## Escherichia coli rsuA (Ribosomal small subunit pseudouridine synthase A)

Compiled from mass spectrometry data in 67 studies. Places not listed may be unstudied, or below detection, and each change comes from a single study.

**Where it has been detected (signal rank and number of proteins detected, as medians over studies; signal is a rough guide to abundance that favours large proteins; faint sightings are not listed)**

  cultured cells (Escherichia coli with Escherichia virus T7) | no. 630 of 2700 (1 study)
  cultured cells (Escherichia coli with Escherichia phage hildybeyeler) | no. 740 of 2400 (1 study)
  cultured cells (Escherichia coli with Eggerthella lenta) | no. 580 of 1300 (1 study)
  cultured cells | no. 710 of 1800 (56 studies, middle half 540 to 850)
  biofilm | no. 780 of 2100 (2 studies, 770 to 780)
  adhered cells | no. 590 of 1000 (1 study)
  cultured cells (Escherichia coli with Piromyces finnis) | no. 810 of 1600 (1 study)

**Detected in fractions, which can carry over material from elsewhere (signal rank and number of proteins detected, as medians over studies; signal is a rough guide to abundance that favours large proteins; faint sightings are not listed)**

  cultured cells, 50S ribosomal subunits | no. 110 of 560 (1 study)
  cultured cells, soluble high molecular weight fraction | no. 270 of 1800 (1 study)
  cultured cells, ribosomes | no. 170 of 660 (1 study)
  cultured cells, OOPS interphase | no. 300 of 1100 (1 study)
  cultured cells, insoluble fraction | no. 470 of 2200 (1 study)
  cultured cells, soluble fraction | no. 470 of 2100 (1 study)
  culture medium (Escherichia phage lambda with Escherichia coli) | no. 440 of 1500 (1 study)

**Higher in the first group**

  miaA deletion vs wild type — extraintestinal pathogenic Escherichia coli strain UTI89 grown in LB to mid-log phase — 1.5x (n=3)
  nitroxoline-resistant mutant M10 vs wild type — Escherichia coli ATCC 25922 grown to early stationary phase in Mueller-Hinton broth — 1.5x (n=4)
  mnmA deletion vs wild type — Escherichia coli BW25113 cells grown anaerobically in LB with nitrate — 1.5x (n=3)
  EPEC-0 infection (2 h) vs uninfected — human SNU-C5 colorectal cancer cells — 10x (n=2)
  EPEC-1 infection (2 h) vs uninfected — human SNU-C5 colorectal cancer cells — 55x (n=2)
  EPEC-2 infection (2 h) vs uninfected — human SNU-C5 colorectal cancer cells — 43x (n=2)
  EPEC-1 TirAA infection (2 h) vs uninfected — human SNU-C5 colorectal cancer cells — 71x (n=2)

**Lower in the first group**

  periplasmic hGH production (OmpA signal peptide) vs empty vector — Escherichia coli W3110 Δrha cells carrying a rhamnose-inducible expression vector, grown in LB — 1.7x (n=3)
  RNase digestion vs no RNase — OOPS interphase (protein-RNA adducts) from UV-cross-linked Escherichia coli cells — 1.8x (n=4)
  5x rnpA49 amplification vs rnpA49 parent, both at 30 C — Escherichia coli K-12 MG1655 cultures — 1.4x (n=2)